CENPC Uncharacterized protein in Gallus gallus

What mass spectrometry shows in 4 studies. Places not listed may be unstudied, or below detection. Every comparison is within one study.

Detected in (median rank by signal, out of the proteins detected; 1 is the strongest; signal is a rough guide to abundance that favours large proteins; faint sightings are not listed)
- bursa of Fabricius (Gallus gallus with Reticuloendotheliosis virus) [rank 1800 of 5600 (1 study)]
- DT40 cells [rank 3000 of 6100 (1 study)]
- chondrogenic micromass culture [rank 4100 of 5900 (1 study)]

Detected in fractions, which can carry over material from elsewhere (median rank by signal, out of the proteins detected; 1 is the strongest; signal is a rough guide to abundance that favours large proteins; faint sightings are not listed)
- DT40 cells, chromatin [rank 1500 of 5700 (1 study)]

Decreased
- day 6 vs day 1 of chondrogenic culture, in chondrogenic micromass cultures from chicken embryonic limb bud chondroprogenitor cells: quantified only in Day 1 (n=3)